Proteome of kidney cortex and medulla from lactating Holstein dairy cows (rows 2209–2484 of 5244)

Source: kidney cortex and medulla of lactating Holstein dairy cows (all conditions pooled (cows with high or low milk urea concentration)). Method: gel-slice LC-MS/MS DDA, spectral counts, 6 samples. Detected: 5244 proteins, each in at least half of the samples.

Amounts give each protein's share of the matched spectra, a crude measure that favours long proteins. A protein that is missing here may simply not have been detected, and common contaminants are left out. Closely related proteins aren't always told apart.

Iron-sulfur cluster assembly factor IBA57, mitochondrial (IBA57) [E1BC94]: 79 ppm; Retinoic acid induced 14 (RAI14) [F1N0H4]: 79 ppm; Peptide-N(4)-(N-acetyl-beta-glucosaminyl)asparagine amidase (NGLY1) [E1BKB2]: 79 ppm; Nicotinamide phosphoribosyltransferase (NAMPT) [F1MJ80]: 79 ppm; Ras-related protein Rap-2c (RAP2C) [Q08DI5]: 79 ppm; VPS26, retromer complex component B (VPS26B) [A0AAA9S6K1]: 79 ppm; Focal adhesion kinase 1 (PTK2) [F1MS29]: 79 ppm; Galactose-1-phosphate uridylyltransferase (GALT) [A0AAF6DM13]: 79 ppm; Actin-related protein 10 (ACTR10) [Q3ZBD2]: 79 ppm; Succinate--CoA ligase [GDP-forming] subunit beta, mitochondrial (SUCLG2) [Q3MHX5]: 79 ppm, found in 3 of 6; Complement component C6 (C6) [Q29RU4]: 79 ppm; Calcineurin B homologous protein 1 (CHP1) [Q3SYS6]: 79 ppm; Retinol dehydrogenase 14 (RDH14) [Q17QW3]: 79 ppm; ADP ribosylation factor guanine nucleotide exchange factor 2 (ARFGEF2) [A0AAA9SU45]: 79 ppm; 2-oxoisovalerate dehydrogenase subunit beta, mitochondrial (BCKDHB) [P21839]: 79 ppm; Protein SCO2 homolog, mitochondrial (SCO2) [A6H784]: 79 ppm; Prostamide/prostaglandin F synthase (PRXL2B) [Q58CY6]: 79 ppm; Tetratricopeptide repeat protein 36 (TTC36) [Q3SZV0]: 79 ppm; Transmembrane protein 11, mitochondrial (TMEM11) [A5D7N3]: 79 ppm; Lysosomal protective protein (CTSA) [Q3MI05]: 79 ppm; Transmembrane emp24 domain-containing protein 5 (TMED5) [Q2KJ84]: 79 ppm; Acyl-coenzyme A diphosphatase NUDT19 (NUDT19) [A0A3Q1M899]: 79 ppm; Cellular repressor of E1A stimulateds 1 (CREG1) [F1MX50]: 79 ppm; WD repeat-containing protein 37 (WDR37) [A0ABI0NSG5]: 79 ppm; NEDD8-activating enzyme E1 regulatory subunit (NAE1) [E1B8X4]: 79 ppm; Translin-associated protein X (TSNAX) [G3MY03]: 79 ppm.
Cilia- and flagella-associated protein 20 (CFAP20) [Q6B857]: 78 ppm; Large ribosomal subunit protein bL19m (MRPL19) [Q2HJI0]: 78 ppm; Plakophilin 4 (PKP4) [F1MJ11]: 78 ppm; Niban apoptosis regulator 1 (NIBAN1) [F1N2F1]: 78 ppm; UDP-N-acetylglucosamine--peptide N-acetylglucosaminyltransferase 110 kDa subunit (OGT) [A0A3S5ZPK0]: 78 ppm; Isocitrate dehydrogenase [NAD] subunit gamma, mitochondrial (IDH3G) [Q58CP0]: 78 ppm; Fatty acid-binding protein, liver (FABP1) [P80425]: 78 ppm; Ataxin-10 (ATXN10) [Q2TBW0]: 78 ppm; Ubiquitin-protein ligase E3A (UBE3A) [A4IFN7]: 78 ppm; Trafficking protein particle complex subunit 11 (TRAPPC11) [A6QLC7]: 78 ppm; Calcium-independent phospholipase A2-gamma (PNPLA8) [A0AAA9RYE9]: 78 ppm; Luc7-like protein (LUC7L2) [A0AAA9TXR2]: 78 ppm; Vitamin K-dependent gamma-carboxylase (GGCX) [Q07175]: 78 ppm; Translation initiation factor eIF2B subunit beta (EIF2B2) [Q5E9B4]: 78 ppm; Pre-mRNA-processing factor 19 (PRPF19) [Q08E38]: 78 ppm; Neurobeachin like 1 (NBEAL1) [A0AAA9SEF0]: 77 ppm; Glycolipid transfer protein (GLTP) [P68265]: 77 ppm; Amine oxidase [flavin-containing] A (MAOA) [P21398]: 77 ppm; UBX domain-containing protein 4 (UBXN4) [Q3ZBU9]: 77 ppm; Ribonucleoside-diphosphate reductase (RRM1) [F1MSF1]: 77 ppm; Transmembrane protein 33 (TMEM33) [A0ABI0P2V6]: 77 ppm; Phosphatidylinositol 3-kinase regulatory subunit alpha (PIK3R1) [P23727]: 77 ppm; Ras-related protein Rab-4A (RAB4A) [Q2TBH7]: 77 ppm; Growth factor receptor-bound protein 2 (GRB2) [Q3T0F9]: 77 ppm; Collectin-12 (COLEC12) [A6QP79]: 77 ppm; Programmed cell death protein 6 (PDCD6) [A0AAA9T4F5]: 77 ppm.
Bisphosphoglycerate mutase (BPGM) [Q3T014]: 77 ppm; CDK5 regulatory subunit associated protein 3 (CDK5RAP3) [Q0VCV3]: 76 ppm; Very-long-chain (3R)-3-hydroxyacyl-CoA dehydratase 3 (HACD3) [A7YY55]: 76 ppm; Amyloid beta precursor like protein 2 (APLP2) [F1N226]: 76 ppm; Polymerase delta-interacting protein 2 (POLDIP2) [A5D9H9]: 76 ppm; Galectin (LGALS3) [A6QLZ0]: 76 ppm; Dual specificity mitogen-activated protein kinase kinase 2 (MAP2K2) [Q17QH2]: 76 ppm; NADH dehydrogenase [ubiquinone] 1 beta subcomplex subunit 3 (NDUFB3) [Q02365]: 76 ppm; Alpha-mannosidase (MAN2A1) [F1N7T2]: 76 ppm; U8 snoRNA-decapping enzyme (NUDT16) [A1A4Q9]: 76 ppm; Probable aminopeptidase NPEPL1 (NPEPL1) [A0AAF6DME4]: 76 ppm; Cullin 4A (CUL4A) [F1N3S4]: 76 ppm; Cystatin-C (CST3) [P01035]: 76 ppm; COP9 signalosome subunit 7B (A0AAF6YNC4): 76 ppm; Poly [ADP-ribose] polymerase 1 (PARP1) [P18493]: 76 ppm; DBIRD complex subunit ZNF326 (ZNF326) [F1MJM0]: 76 ppm; Septin-8 (SEPTIN8) [Q0VCP4]: 76 ppm; Threonine synthase like 1 (THNSL1) [A0AAA9T2U9]: 76 ppm; Mitogen-activated protein kinase 14 (MAPK14) [A0ABZ3NNI7]: 76 ppm; Vacuolar protein sorting-associated protein 33A (VPS33A) [A0A3Q1MEL9]: 75 ppm; UBX domain-containing protein 6 (UBXN6) [Q2KIJ6]: 75 ppm; Serum amyloid P-component (APCS) [Q3T004]: 75 ppm, found in 5 of 6; Glycerate kinase (GLYCTK) [Q2KJF7]: 75 ppm; Receptor expression-enhancing protein 6 (REEP6) [Q32LG5]: 75 ppm; Glutaredoxin-1 (GLRX) [P10575]: 75 ppm; Myristoylated alanine-rich C-kinase substrate (MARCKS) [P12624]: 75 ppm.
Decorin (DCN) [P21793]: 75 ppm; Chronophin (PDXP) [Q3ZBF9]: 75 ppm; Choline transporter-like protein 2 (SLC44A2) [A5D7H3]: 75 ppm; TOR1AIP2 protein (TOR1AIP2) [A5PKH0]: 75 ppm; Mitochondrial pyruvate carrier 1 (MPC1) [Q3ZCG2]: 75 ppm; Developmentally-regulated GTP-binding protein 1 (DRG1) [Q3MHP5]: 75 ppm; Mitochondrial import inner membrane translocase subunit TIM14 (DNAJC19) [Q3ZBN8]: 75 ppm; Large ribosomal subunit protein uL22m (MRPL22) [Q3SZX5]: 75 ppm; Translation initiation factor eIF2B subunit alpha (EIF2B1) [Q0IIF2]: 75 ppm; Isopentenyl-diphosphate Delta-isomerase 1 (IDI1) [Q1LZ95]: 75 ppm; 2-methoxy-6-polyprenyl-1,4-benzoquinol methylase, mitochondrial (COQ5) [Q0P5A2]: 75 ppm; Small ribosomal subunit protein mS23 (MRPS23) [Q2NL27]: 75 ppm; Rho guanine nucleotide exchange factor 1 (ARHGEF1) [A0AAA9TE39]: 74 ppm; Vacuolar protein sorting-associated protein 11 homolog (VPS11) [Q24K07]: 74 ppm; Lysozyme C, non-stomach isozyme (LYS) [P80189]: 74 ppm; Four and a half LIM domains protein 2 (FHL2) [Q2KI95]: 74 ppm; Structural maintenance of chromosomes protein (smc3) [Q6IEF4]: 74 ppm, found in 5 of 6; Histone-binding protein RBBP4 (RBBP4) [Q3MHL3]: 74 ppm; Tubulin-specific chaperone A (TBCA) [P48427]: 74 ppm; Solute carrier family 17 member 1 (SLC17A1) [F1N6Z8]: 74 ppm; Vesicle-associated membrane protein 7 (VAMP7) [Q17QI5]: 74 ppm; E3 ubiquitin protein ligase (RNF40) [A0AAA9TGQ3]: 74 ppm; Collagen alpha-2(VI) chain (COL6A2) [A0AAA9TXG2]: 74 ppm; Rho GTPase-activating protein 35 (ARHGAP35) [E1B801]: 74 ppm; Cancer-related nucleoside-triphosphatase homolog (NTPCR) [Q1LZ78]: 74 ppm; Transcription factor BTF3 (BTF3) [F6PWU2]: 74 ppm.
Endoglin (ENG) [A0AAF6DM78]: 74 ppm; Transforming acidic coiled-coil containing protein 1 (TACC1) [A0A3Q1LSQ0]: 74 ppm; Small ubiquitin-related modifier 2 (SUMO2) [P61955]: 74 ppm; Nucleosome assembly protein 1-like 1 (NAP1L1) [A6H767]: 74 ppm; Monocarboxylate transporter 2 (SLC16A7) [Q2EF45]: 74 ppm; Large ribosomal subunit protein mL48 (MRPL48) [Q2YDI5]: 74 ppm; choline-phosphate cytidylyltransferase (PCYT1A) [Q2KIR5]: 74 ppm; Ubiquitin-like modifier-activating enzyme 5 (UBA5) [A7MAZ3]: 73 ppm; Mitochondrial import receptor subunit TOM40 homolog (TOMM40) [Q1LZB5]: 73 ppm; Protein phosphatase 3 catalytic subunit alpha (PPP3CA) [P48452]: 73 ppm; Small ribosomal subunit protein uS5m (MRPS5) [Q2KID9]: 73 ppm; C-type mannose receptor 2 (MRC2) [A0A3Q1M5H7]: 73 ppm; Disco interacting C (DIP2C) [A0AAA9SDR2]: 73 ppm; Protein disulfide-isomerase A5 (PDIA5) [Q2KIL5]: 73 ppm; Pentraxin family member (CRP) [C4T8B4]: 73 ppm; NAD(P)H oxidoreductase RTN4IP1, mitochondrial (RTN4IP1) [Q0VC50]: 73 ppm; Protein HTATIP2 (HTATIP2) [A0AAA9SZM8]: 73 ppm; Nuclear cap binding protein subunit 1 (NCBP1) [A0AAA9RYB6]: 73 ppm; ADP-ribosylation factor-like protein 2 (ARL2) [Q2TA37]: 73 ppm; GTPase-activating protein and VPS9 domain-containing protein 1 (GAPVD1) [A5D794]: 73 ppm; Serine/threonine-protein kinase N1 (PKN1) [A1A4I4]: 73 ppm; Mitochondrial Rho GTPase 1 (RHOT1) [Q2HJF8]: 72 ppm; Sad1 and UNC84 domain containing 2 (SUN2) [F6PTU3]: 72 ppm; Non-POU domain-containing octamer-binding protein (NONO) [Q2KJ42]: 72 ppm; Signal recognition particle receptor subunit beta (SRPRB) [F1MLG1]: 72 ppm; Vinexin (SORBS3) [A0A3Q1M0U3]: 72 ppm.
Translocation protein SEC63 homolog (SEC63) [A0AAA9TG38]: 72 ppm; COMTD1 protein (COMTD1) [A4IFU3]: 72 ppm; Protein FAM3C (FAM3C) [A5PKI3]: 72 ppm; Lipase maturation factor 1 (LMF1) [Q0P5C0]: 72 ppm; Copine-3 (CPNE3) [A5PJY9]: 72 ppm; Phosphoinositide phospholipase C (PLCL1) [A0A3Q1MTC3]: 72 ppm; ATP synthase subunit s, mitochondrial (DMAC2L) [P22027]: 72 ppm; Copine-1 (CPNE1) [Q08DB4]: 72 ppm; Protein O-glucosyltransferase 3 (POGLUT3) [A0ABI0NR43]: 72 ppm; PITH domain-containing protein 1 (PITHD1) [A0AAA9TW98]: 72 ppm; Centromere protein V (CENPV) [G3N1U1]: 72 ppm; Vacuolar fusion protein CCZ1 homolog (CCZ1) [Q0VD30]: 72 ppm; Prolactin regulatory element-binding protein (PREB) [A0AAA9RV38]: 72 ppm; Large ribosomal subunit protein eL36 (RPL36) [Q3T171]: 72 ppm; Tetranectin (CLEC3B) [Q2KIS7]: 72 ppm; Phosphoinositide 3-kinase regulatory subunit 4 (PIK3R4) [A6QLW1]: 71 ppm; RUS family member 1 (RUSF1) [G3N1G1]: 71 ppm; Ribosomal protein S6 kinase (RPS6KA1) [A0AAA9SJ92]: 71 ppm; Tetratricopeptide repeat domain 19 (TTC19) [A0AAA9SNM2]: 71 ppm; NEDD8-conjugating enzyme Ubc12 (UBE2M) [A3KN22]: 71 ppm; Endophilin-A2 (SH3GL1) [Q2KJA1]: 71 ppm; TMX4 protein (TMX4) [A6H732]: 71 ppm; Small ribosomal subunit protein bS16m (MRPS16) [P82915]: 71 ppm; Lysophospholipase-like protein 1 (LYPLAL1) [F6RC73]: 71 ppm; BRISC complex subunit Abraxas 2 (ABRAXAS2) [A6QLR3]: 71 ppm; Homer scaffold protein 3 (HOMER3) [F1MW19]: 71 ppm.
Transformer-2 protein homolog beta (TRA2B) [Q3ZBT6]: 71 ppm; FUN14 domain-containing protein 2 (FUNDC2) [Q8MJN0]: 71 ppm; Prostacyclin synthase (PTGIS) [Q29626]: 71 ppm; N-terminal asparagine amidase (NTAN1) [A0A3Q1MLS7]: 71 ppm; Protein MEMO1 (MEMO1) [Q2HJH7]: 71 ppm; Acyl carrier protein, mitochondrial (NDUFAB1) [P52505]: 71 ppm; Nephrin (NPHS1) [F1MPI1]: 71 ppm; Ethylmalonyl-CoA decarboxylase (ECHDC1) [Q2HJD5]: 71 ppm; Astrocytic phosphoprotein PEA-15 (PEA15) [Q0VCY8]: 71 ppm; Cytochrome b-c1 complex subunit 6, mitochondrial (UQCRH) [P00126]: 71 ppm; Fucose-1-phosphate guanylyltransferase (FPGT) [E1B9U5]: 71 ppm; Ubiquitin-like protein NEDD8 (NEDD8) [P61282]: 70 ppm; ATP synthase mitochondrial F1 complex assembly factor 2 (ATPAF2) [Q1LZ96]: 70 ppm; FAD synthase (FLAD1) [F6R6Q1]: 70 ppm; Pyroglutamyl-peptidase I (PGPEP1) [A0ABI0P0F9]: 70 ppm; Peroxisomal ATPase PEX6 (PEX6) [A0AAA9S9G0]: 70 ppm; Ubiquitin conjugating enzyme E2 I (UBE2I) [A0AAA9T6Q2]: 70 ppm; Prefoldin subunit 5 (PFDN5) [Q8HYI9]: 70 ppm; Family with sequence similarity 151 member B (FAM151B) [A0A3Q1N8K4]: 70 ppm; Polysaccharide biosynthesis domain containing 1 (PBDC1) [F1MV85]: 70 ppm; Ankyrin repeat domain 44 (ANKRD44) [A0ABI0P6T0]: 70 ppm; Golgi associated, gamma adaptin ear containing, ARF binding protein 1 (GGA1) [F6RN30]: 70 ppm; Acyl-coenzyme A thioesterase MBLAC2 (MBLAC2) [A5PJT0]: 70 ppm; Splicing factor 3a subunit 3 (SF3A3) [Q3SWY7]: 70 ppm; Ras-interacting protein 1 (RASIP1) [E1BDB1]: 70 ppm; Protein phosphatase 2 regulatory subunit B'alpha (PPP2R5A) [A0AAA9T423]: 70 ppm.
La ribonucleoprotein 1, translational regulator (LARP1) [A0AAA9SJ67]: 70 ppm; Trans-L-3-hydroxyproline dehydratase (L3HYPDH) [Q3SX04]: 70 ppm; ARSB protein (ARSB) [A6QLZ3]: 70 ppm; Small ribosomal subunit protein mS34 (MRPS34) [P82929]: 70 ppm; RIPOR family member 3 (RIPOR3) [A0A3Q1LU26]: 70 ppm; Choline dehydrogenase (CHDH) [E1BES2]: 70 ppm; Large ribosomal subunit protein uL15 (RPL27A) [Q56K03]: 70 ppm; Small ribosomal subunit protein uS7m (MRPS7) [Q3T040]: 70 ppm; AH receptor-interacting protein (AIP) [Q7YRC1]: 70 ppm; Protein MIX23 (MIX23) [A4FUI1]: 70 ppm; PPFIA binding protein 1 (PPFIBP1) [F1MQQ8]: 70 ppm; NADH-ubiquinone oxidoreductase chain 1 (MT-ND1) [P03887]: 69 ppm; RNA helicase (DDX19B) [Q2YDF3]: 69 ppm, found in 5 of 6; Ras-related protein Rap-1A (RAP1A) [P62833]: 69 ppm; Renalase, FAD dependent amine oxidase (RNLS) [A0AAA9RSY3]: 69 ppm; Nucleolysin TIAR (TIAL1) [F2Z4H8]: 69 ppm; Ubiquitin-like-conjugating enzyme ATG3 (ATG3) [Q0VCL3]: 69 ppm; Protein argonaute-2 (AGO2) [Q6QME8]: 69 ppm; Leucine-rich repeat-containing protein 59 (LRRC59) [Q5E9X4]: 69 ppm; Large ribosomal subunit protein mL40 (MRPL40) [A0AAA9SEM5]: 69 ppm; AHNAK nucleoprotein 2 (AHNAK2) [A0A3Q1MK97]: 69 ppm; E3 ubiquitin-protein ligase RNF123 (RNF123) [E1BL26]: 69 ppm; Cell surface glycoprotein MUC18 (MCAM) [E1BHQ9]: 69 ppm; Translocon-associated protein subunit alpha (SSR1) [A6QLP7]: 69 ppm; Dihydrodiol dehydrogenase 3 (P52898): 69 ppm; Nondiscriminating glutamyl-tRNA synthetase EARS2, mitochondrial (EARS2) [G3N260]: 69 ppm.
V-type proton ATPase subunit G 1 (ATP6V1G1) [P79251]: 69 ppm; Small ribosomal subunit protein eS28 (RPS28) [Q56JX6]: 69 ppm; Ankyrin repeat and SOCS box containing 9 (ASB9) [G3MZM5]: 69 ppm; Structural maintenance of chromosomes protein 1A (SMC1A) [O97593]: 69 ppm, found in 5 of 6; Small ribosomal subunit protein uS15m (MRPS15) [P82913]: 69 ppm; Microsomal glutathione S-transferase 2 (MGST2) [Q2KJG4]: 69 ppm; COMM domain-containing protein 1 (COMMD1) [Q2M2T5]: 69 ppm; Cytochrome c oxidase assembly factor 3 homolog, mitochondrial (COA3) [Q3T0E3]: 69 ppm; Leucine-rich repeat-containing protein 40 (LRRC40) [A0A3Q1MRT9]: 68 ppm; Protein FAM114A2 (FAM114A1) [Q2T9N1]: 68 ppm; Cyclin-dependent kinase 5 (CDK5) [Q02399]: 68 ppm; Transforming growth factor beta-1-induced transcript 1 protein (TGFB1I1) [Q3MHZ4]: 68 ppm; Proteasome activator complex subunit 3 (PSME3) [A0AAA9STP8]: 68 ppm; Perilipin-4 (PLIN4) [A0A3Q1LS93]: 68 ppm; RNA binding motif protein 39 (RBM39) [A0ABI0NMH2]: 68 ppm; Iron-sulfur cluster co-chaperone protein HscB (HSCB) [A6QLM8]: 68 ppm; Proline dehydrogenase 1, mitochondrial (PRODH) [Q148G5]: 68 ppm; 54 kDa nucleoporin (NUP54) [A0AAA9TE19]: 68 ppm; Methyltransferase like 27 (METTL27) [A0A3Q1LLI2]: 68 ppm; ORM1-like protein 3 (ORMDL3) [Q0VD15]: 68 ppm; Cell adhesion molecule 1 (CADM1) [A0AAA9SW30]: 68 ppm; Raftlin, lipid raft linker 1 (RFTN1) [A0AAA9T9U8]: 68 ppm; Transducin beta-like protein 2 (TBL2) [Q0P5H6]: 68 ppm; ADP-ribose glycohydrolase OARD1 (OARD1) [Q1LZ74]: 68 ppm; Coatomer subunit zeta-1 (COPZ1) [P35604]: 68 ppm; Ran-specific GTPase-activating protein (RANBP1) [Q3T0M7]: 67 ppm.
Cytochrome b5 type B (CYB5B) [A0ABI0P008]: 67 ppm; Sorting nexin-4 (SNX4) [A1A4L0]: 67 ppm; small monomeric GTPase (RAB9A) [Q08DW1]: 67 ppm; Dmx like 1 (DMXL1) [A0A3Q1NC20]: 67 ppm; Protein Hikeshi (HIKESHI) [Q56JY0]: 67 ppm; Guanine nucleotide-binding protein subunit alpha (GNAQ) [A0AAA9SWA2]: 67 ppm; Ubiquitin-conjugating enzyme E2 variant 1 (UBE2V1) [Q3SZ52]: 67 ppm; Ig-like domain-containing protein (A0AAA9SDU2): 67 ppm; Peptidyl-tRNA hydrolase 2, mitochondrial (PTRH2) [Q3ZBL5]: 67 ppm; Large ribosomal subunit protein uL24m (MRPL24) [Q3SYS0]: 67 ppm; Vacuolar protein sorting-associated protein 16 homolog (VPS16) [Q5E9L7]: 67 ppm; Adenosylhomocysteinase (AHCYL1) [A5PKK6]: 67 ppm; Programmed cell death protein 4 (PDCD4) [A4IFD1]: 67 ppm; Dual E2 ubiquitin-conjugating enzyme/E3 ubiquitin-protein ligase BIRC6 (BIRC6) [E1BE13]: 67 ppm; Cell division cycle and apoptosis regulator protein 1 (CCAR1) [Q17R04]: 67 ppm; Mannose-P-dolichol utilization defect 1 protein (MPDU1) [Q148D6]: 67 ppm; RALBP1 associated Eps domain containing 1 (REPS1) [F6Q4T4]: 67 ppm; DnaJ homolog subfamily B member 11 (DNAJB11) [Q3ZBA6]: 67 ppm; TATA-box binding protein associated factor 15 (TAF15) [A0AAA9SH86]: 67 ppm; Calmodulin-like protein 4 (CALML4) [Q3T0E8]: 67 ppm; Small ribosomal subunit protein eS27 (RPS27) [Q2KHT7]: 67 ppm; Mitochondrial import receptor subunit TOM22 homolog (TOMM22) [A6QPI6]: 67 ppm; Bifunctional 3'-phosphoadenosine 5'-phosphosulfate synthase 1 (PAPSS1) [A0A3Q1MH62]: 67 ppm; Geranylgeranyl transferase type-1 subunit beta (PGGT1B) [Q5EAD5]: 66 ppm; Choline transporter-like protein (SLC44A1) [A0AAA9T4C9]: 66 ppm; Cytoskeleton-associated protein 5 (CKAP5) [A0AAA9T894]: 66 ppm.
Actin-related protein 2/3 complex subunit 5-like protein (ARPC5L) [Q5E963]: 66 ppm; Sterol-4-alpha-carboxylate 3-dehydrogenase, decarboxylating (NSDHL) [Q3ZBE9]: 66 ppm; Antigen peptide transporter 1 (TAP1) [A6QPZ6]: 66 ppm; Selenocysteine-specific elongation factor (EEFSEC) [A0AAA9TPD5]: 66 ppm; RNA helicase (MTREX) [A0AAF6DLQ5]: 66 ppm; Ubiquitin carboxyl-terminal hydrolase isozyme L5 (UCHL5) [Q9XSJ0]: 66 ppm; NADH dehydrogenase [ubiquinone] 1 alpha subcomplex subunit 11 (NDUFA11) [Q8HXG6]: 66 ppm; Disintegrin and metalloproteinase domain-containing protein 10 (ADAM10) [Q10741]: 66 ppm; Charged multivesicular body protein 6 (CHMP6) [A0AAA9TUU3]: 66 ppm; Calcium load-activated calcium channel (TMCO1) [Q3T0N3]: 66 ppm; ATP-binding cassette sub-family B member 6 (ABCB6) [A5D7P7]: 66 ppm; Alsin (ALS2) [F1MDF3]: 66 ppm; Sec1 family domain containing 2 (SCFD2) [A0AAA9SE28]: 66 ppm; glycogenin glucosyltransferase (GYG1) [A0A3Q1M6X0]: 65 ppm; Vacuolar protein sorting-associated protein 26C (VPS26C) [A0AAA9TER0]: 65 ppm; Large ribosomal subunit protein eL42 (RPL36A) [Q3SZ59]: 65 ppm.